**P01655 – Ig kappa chain V-III region PC 7132, Mus musculus**

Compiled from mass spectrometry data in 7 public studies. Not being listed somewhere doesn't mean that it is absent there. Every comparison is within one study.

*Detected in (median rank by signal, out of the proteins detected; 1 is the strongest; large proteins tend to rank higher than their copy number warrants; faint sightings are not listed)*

blood serum | no. 110 of 660 (2 studies, 91 to 120)
aortic root | no. 1300 of 2400 (1 study)
visceral adipose tissue | no. 4400 of 8700 (1 study)
brown adipose tissue | no. 4300 of 7900 (1 study)
subcutaneous adipose tissue | no. 4700 of 8700 (1 study)

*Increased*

aorta arch of adult male Ldlr-/- mice; high-fat diet vs normal chow diet: 4.4x (n=5)
serum of adult male DBA/2 mice; malaria-associated ARDS at 9 days post-infection vs uninfected control: 7.3x (n=4)

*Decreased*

kidney of adult male C57BL/6 mice; sepsis-associated acute kidney injury vs sepsis without kidney injury, both 24 h after LPS: 4.6x (n=6)